# Homo sapiens NAB2, NGFI-A-binding protein 2 (entries 1 to 188 of 376)

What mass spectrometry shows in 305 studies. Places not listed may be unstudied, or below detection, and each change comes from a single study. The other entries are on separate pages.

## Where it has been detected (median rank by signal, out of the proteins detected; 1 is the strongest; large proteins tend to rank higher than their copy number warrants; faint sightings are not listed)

  cancer cell lines  rank 1200 of 7300 (1 study)
  skeletal muscle fibers  rank 700 of 2600 (2 studies, 620 to 770)
  MEL202 R625G-DEG cells  rank 1400 of 7900 (1 study)
  fibroblasts (Homo sapiens with Human betaherpesvirus 5)  rank 1400 of 6900 (1 study)
  Ishikawa cells  rank 1800 of 6800 (1 study)
  cardiac organoids  rank 1700 of 6600 (1 study)
  Mast97 cells  rank 2000 of 8700 (1 study)
  HCT-15 cells  rank 1700 of 5900 (2 studies, 1400 to 2000)
  NLF cells  rank 1400 of 3600 (1 study)
  MelJuSo cells  rank 1900 of 6700 (1 study)
  Ewing sarcoma cells  rank 2100 of 7300 (1 study)
  DAOY cells  rank 2100 of 7000 (1 study)
  SK-MEL-239 cells  rank 1700 of 4700 (1 study)
  LP-1 cells  rank 2300 of 8100 (1 study)
  valve interstitial cells  rank 2300 of 7600 (1 study)
  NB1 cells  rank 2500 of 8300 (2 studies, 2000 to 2900)
  OV81.2 cells  rank 2300 of 7200 (1 study)
  fibroblasts (Homo sapiens with Murine respirovirus)  rank 2400 of 7300 (1 study)
  GSC456 glioblastoma stem cells  rank 2300 of 7000 (1 study)
  MCF-7 cells  rank 2400 of 7000 (14 studies, middle half 1900 to 2700)
  A2780 cells  rank 2400 of 7300 (3 studies, 2300 to 2800)
  MD55A3 cells  rank 2500 of 7700 (1 study)
  fibroblasts  rank 2500 of 7300 (3 studies, 2500 to 4900)
  mammary epithelial and breast cancer cell lines  rank 1900 of 4300 (1 study)
  BT-549 cells  rank 2500 of 7000 (3 studies, 1700 to 2800)
  BJ-5ta cells  rank 2400 of 6400 (1 study)
  TIG-3 cells  rank 2500 of 6700 (1 study)
  Ewing sarcoma xenograft tumors (Homo sapiens with Mus musculus)  rank 2300 of 5600 (1 study)
  aortic smooth muscle cells  rank 2200 of 5300 (1 study)
  melanoma  rank 2700 of 7400 (2 studies, 2000 to 3300)
  iPSC-derived dopaminergic neurons  rank 2900 of 8800 (1 study)
  neural stem cells  rank 2900 of 8400 (2 studies, 2500 to 3300)
  OVCAR-8 cells  rank 2600 of 6600 (1 study)
  germinal vesicle oocytes  rank 2500 of 6000 (1 study)
  SW1463 cells  rank 3100 of 8600 (1 study)
  A375 cells  rank 2600 of 6100 (11 studies, middle half 2200 to 2900)
  SNU-C5 cells (Homo sapiens with Escherichia coli)  rank 3300 of 9100 (1 study)
  IMR-90 cells  rank 3000 of 7500 (1 study)
  2-cell embryo  rank 2700 of 6100 (1 study)
  A375R cells  rank 2600 of 5600 (1 study)
  pancreatic cancer cells  rank 2600 of 5900 (2 studies, 2000 to 3200)
  skin tumor  rank 2800 of 6500 (1 study)
  SW480 cells  rank 2900 of 6900 (7 studies, 2300 to 4300)
  1321N1 cells  rank 3600 of 11000 (1 study)
  SNU-C5 cells  rank 3100 of 8000 (1 study)
  MNT-1 cells  rank 2700 of 5800 (2 studies, 1400 to 4000)
  Hs 578T cells  rank 2600 of 5500 (1 study)
  renal proximal tubular epithelial cells  rank 3100 of 7500 (1 study)
  MCF7 and T47D cells  rank 3100 of 7400 (1 study)
  foreskin fibroblasts  rank 3100 of 7200 (1 study)
  SK-MEL-28 cells  rank 3800 of 11000 (1 study)
  OCI-AML3 cells  rank 2000 of 2900 (1 study)
  HL-60 cells  rank 2800 of 5900 (1 study)
  midbrain organoids  rank 2900 of 6300 (1 study)
  urothelial cells  rank 3200 of 7500 (1 study)
  renal proximal tubular epithelial cells (Homo sapiens with BK polyomavirus)  rank 3300 of 7500 (1 study)
  T47D cells  rank 2900 of 5800 (2 studies, 2200 to 3500)
  Kasumi-1 cells  rank 2100 of 3000 (1 study)
  K562 cells  rank 3200 of 7100 (11 studies, middle half 2700 to 4200)
  THP-1 macrophages  rank 2800 of 5200 (4 studies, 2100 to 3800)
  CHME3 cells  rank 2400 of 3800 (1 study)
  lentoid bodies  rank 3700 of 8700 (1 study)
  cervical squamous cell carcinoma cells  rank 3100 of 6300 (1 study)
  HCT116 cells  rank 3300 of 6700 (17 studies, middle half 3000 to 3800)
  MAST109 cells  rank 3700 of 8700 (1 study)
  lung  rank 4000 of 9800 (2 studies, 2600 to 5400)
  blastocyst  rank 3100 of 5800 (1 study)
  HFF-1 cells (Homo sapiens with Human betaherpesvirus 5)  rank 2900 of 5100 (1 study)
  H441 cells  rank 3600 of 7700 (2 studies, 2400 to 4800)
  tumor  rank 3200 of 6200 (1 study)
  VL-17A cells  rank 3200 of 6100 (1 study)
  SW620 cells  rank 3400 of 6800 (3 studies, 3200 to 4100)
  HaCaT cells  rank 3800 of 8400 (3 studies, 3600 to 5300)
  pleura  rank 3100 of 5500 (1 study)
  induced neurons  rank 3700 of 8000 (2 studies, 2500 to 4900)
  embryoid bodies  rank 3500 of 7200 (1 study)
  MIA PaCa-2 cells  rank 3500 of 7300 (2 studies, 2900 to 4200)
  osteoblasts  rank 3500 of 7100 (1 study)
  embryonic stem cells  rank 4000 of 9000 (3 studies, 3200 to 4400)
  urothelial cells (Homo sapiens with BK polyomavirus)  rank 3600 of 7500 (1 study)
  HFFF-TERT fibroblasts (Homo sapiens with Human betaherpesvirus 5)  rank 3300 of 6200 (1 study)
  U2OS cells  rank 3400 of 6700 (12 studies, middle half 3100 to 4300)
  HFFF2 cells (Homo sapiens with Human betaherpesvirus 5)  rank 3500 of 6800 (1 study)
  SK-N-BE(2) cells  rank 3500 of 6800 (2 studies, 1900 to 5100)
  prostate cancer cells  rank 4200 of 9600 (1 study)
  HFFF2 cells  rank 3500 of 6700 (1 study)
  mesangial cells  rank 3600 of 6800 (1 study)
  ovarian tumor  rank 3900 of 8100 (2 studies, 3800 to 4000)
  LX-2 cells  rank 3700 of 7300 (2 studies, 3600 to 3800)
  DLD-1 cells  rank 4100 of 8900 (3 studies, 3700 to 4600)
  PSN1 cells  rank 4100 of 8900 (1 study)
  HT-1080 cells  rank 4100 of 8900 (1 study)
  SH-SY5Y cells  rank 4000 of 8700 (7 studies, 2400 to 5700)
  KCNR cells  rank 4000 of 8700 (1 study)
  dentate gyrus  rank 3000 of 4900 (1 study)
  medulloblastoma tumor  rank 4000 of 8300 (1 study)
  BE(2)-C cells  rank 3800 of 7400 (1 study)
  NB4 cells  rank 3400 of 6000 (1 study)
  bone marrow mesenchymal stem cells  rank 3700 of 7100 (1 study)
  lung adenocarcinoma cells  rank 3700 of 7100 (2 studies, 3600 to 3900)
  SK-MEL-2 cells  rank 3600 of 6600 (1 study)
  OE33 cells  rank 3300 of 5500 (1 study)
  gingival fibroblasts (Homo sapiens with Human alphaherpesvirus 1)  rank 3200 of 5200 (1 study)
  RKO cells  rank 3800 of 7300 (3 studies, 2600 to 4100)
  cerebral organoids  rank 3900 of 7700 (2 studies, 3400 to 4500)
  Merkel cell carcinoma xenograft tumor (Homo sapiens with Mus musculus)  rank 4700 of 11000 (1 study)
  SK-N-SH cells (Homo sapiens with Severe acute respiratory syndrome coronavirus 2)  rank 3100 of 4600 (1 study)
  granulosa cells  rank 3400 of 5700 (1 study)
  cholangiocytes  rank 3900 of 7500 (1 study)
  ovarian clear cell carcinoma cells  rank 3600 of 6100 (1 study)
  OPM-2 cells  rank 4200 of 8100 (1 study)
  skin  rank 3400 of 5200 (1 study)
  KYSE-270 cells  rank 4200 of 8300 (1 study)
  brain microvascular endothelial cells  rank 3200 of 4900 (1 study)
  brain organoids (Homo sapiens with Oropouche virus)  rank 3400 of 5200 (1 study)
  iPSC-derived cardiomyocytes  rank 4300 of 8600 (2 studies, 2500 to 6200)
  DKFZ-BT66 cells  rank 3500 of 5700 (1 study)
  liver sinusoidal endothelial cells  rank 3900 of 6800 (1 study)
  SEM cells  rank 4200 of 8100 (1 study)
  T-ALL cells  rank 4100 of 7500 (1 study)
  iPSC-derived myoblasts  rank 3600 of 5700 (1 study)
  ARPE-19 cells  rank 4300 of 8300 (1 study)
  HT-29 cells  rank 4400 of 8600 (2 studies, 3800 to 5100)
  KM12C cells  rank 3900 of 6800 (1 study)
  HAP1 cells  rank 4000 of 7100 (5 studies, 2000 to 5600)
  PANC-1 cells  rank 4500 of 8600 (1 study)
  HFFF-TERT fibroblasts (Homo sapiens with human cytomegalovirus)  rank 3700 of 5800 (1 study)
  A431 cells  rank 4300 of 8000 (2 studies, 3500 to 5200)
  neural progenitor cells  rank 4200 of 7500 (2 studies, 3500 to 4900)
  hESC-derived organoids  rank 4100 of 7200 (1 study)
  WM239A cells  rank 4100 of 7200 (1 study)
  OVCAR-3 cells  rank 4500 of 8700 (2 studies, 4500 to 4600)
  BT-474 cells  rank 4200 of 7300 (2 studies, 2400 to 6000)
  MDA-MB-231 cells  rank 4000 of 6700 (6 studies, 3100 to 6400)
  HFF-1 cells  rank 4200 of 7200 (2 studies, 3300 to 5100)
  medulloblastoma  rank 4300 of 7700 (2 studies, 3900 to 4800)
  iPSC-derived macrophages  rank 4700 of 9100 (1 study)
  22Rv1 cells  rank 4300 of 7300 (1 study)
  SK-N-BE(2) cells (Homo sapiens with Human alphaherpesvirus 3)  rank 3700 of 5600 (1 study)
  iPSC-derived neuronal cells  rank 4400 of 7600 (1 study)
  colon cancer cells  rank 3900 of 6100 (1 study)
  telencephalic organoids  rank 3800 of 5900 (1 study)
  osteosarcoma cells  rank 4200 of 7100 (1 study)
  iPSC-derived astrocytes  rank 4200 of 6900 (2 studies, 3700 to 4700)
  AsPC-1 cells  rank 4100 of 6700 (1 study)
  TT cells  rank 4500 of 8100 (1 study)
  iPSC-derived midbrain progenitor cells  rank 4100 of 6700 (1 study)
  SCaBER cells  rank 3700 of 5400 (1 study)
  MDA-MB-468 cells  rank 5300 of 11000 (1 study)
  synovial fibroblasts  rank 4000 of 6000 (1 study)
  double-positive cells  rank 3900 of 5800 (1 study)
  MOLM-13 cells  rank 4200 of 6600 (2 studies, 2600 to 5800)
  JeKo-1 cells  rank 3800 of 5500 (1 study)
  U-87 MG cells  rank 4600 of 7900 (2 studies, 3900 to 5300)
  LM2 cells  rank 4400 of 7100 (1 study)
  D283 Med cells  rank 5100 of 9600 (1 study)
  NCI-H1568 cells  rank 4400 of 7200 (1 study)
  giant cell tumor of bone cells  rank 4400 of 7000 (1 study)
  SW1990 cells  rank 4400 of 7000 (1 study)
  iPSC-derived astrocytes (Homo sapiens with JC polyomavirus)  rank 4600 of 7600 (1 study)
  fibroblasts (Homo sapiens with human cytomegalovirus)  rank 4300 of 6600 (1 study)
  A673 cells  rank 4200 of 6300 (1 study)
  iPSC-derived retinal pigment epithelium  rank 4600 of 7600 (1 study)
  induced pluripotent stem cells  rank 4800 of 8100 (3 studies, 3400 to 5900)
  jejunal enteroids  rank 4400 of 6700 (1 study)
  NCI-H660 cells  rank 5300 of 9500 (1 study)
  Caco-2 cells  rank 4700 of 7400 (1 study)
  HEK293T cells  rank 5100 of 8500 (7 studies, 2400 to 6800)
  HEK293 cells  rank 4900 of 8000 (4 studies, 4600 to 5400)
  GP2d cells  rank 4500 of 6700 (1 study)
  CD4+ T cells  rank 4900 of 7700 (2 studies, 4400 to 5400)
  Caco-2 cells (Homo sapiens with Severe acute respiratory syndrome coronavirus 2)  rank 4800 of 7400 (1 study)
  Huh7 cells  rank 5300 of 9000 (4 studies, 4100 to 6500)
  pancreas  rank 4400 of 6400 (1 study)
  Calu-3 cells (Homo sapiens with Severe acute respiratory syndrome coronavirus 2)  rank 4800 of 7400 (1 study)
  HaCaT cells (Homo sapiens with Human alphaherpesvirus 1)  rank 4500 of 6600 (1 study)
  OV231 cells  rank 4800 of 7200 (1 study)
  KM12SM cells  rank 4600 of 6700 (1 study)
  Jurkat cells  rank 5200 of 8400 (3 studies, 4300 to 5500)
  K029A cells  rank 4600 of 6600 (1 study)
  AML cells  rank 4600 of 6600 (1 study)
  HepG2 cells  rank 5200 of 8400 (4 studies, 4800 to 5400)
  iPSC-derived cardiac cells  rank 4800 of 6800 (1 study)
  Huh7 cells (Homo sapiens with MERS coronavirus)  rank 4800 of 6900 (1 study)
  NCI-H2030 cells  rank 5100 of 7900 (1 study)
  NCI-H1975 cells  rank 5200 of 7900 (1 study)
  MCF10A cells  rank 5000 of 7400 (3 studies, 2800 to 5800)
  LS180 cells  rank 6100 of 11000 (1 study)